== G0s2 – G0/G1 switch protein 2 in Mus musculus ==

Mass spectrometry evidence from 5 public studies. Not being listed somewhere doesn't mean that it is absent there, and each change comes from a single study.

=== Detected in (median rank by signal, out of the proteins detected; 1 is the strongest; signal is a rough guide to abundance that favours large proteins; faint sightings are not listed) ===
  visceral adipose tissue | #5000 of 8700 (1 study)

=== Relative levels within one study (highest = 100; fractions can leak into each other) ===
  kidney 100, liver 53, brain 46

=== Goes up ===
  liver of mice | CDAHFD vs regular chow | quantified only in CDAHFD (n=6)
  liver of mice | high-fat diet vs normal chow diet | 1.8x (n=8)
  subcutaneous white adipose tissue of male C57BL/6J mice | cold (5 °C) vs thermoneutral (30 °C), 3 weeks | 5.5x (n=5)

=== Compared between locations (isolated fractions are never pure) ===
  Mus musculus | kidney vs brain | 2.2x higher (n=2)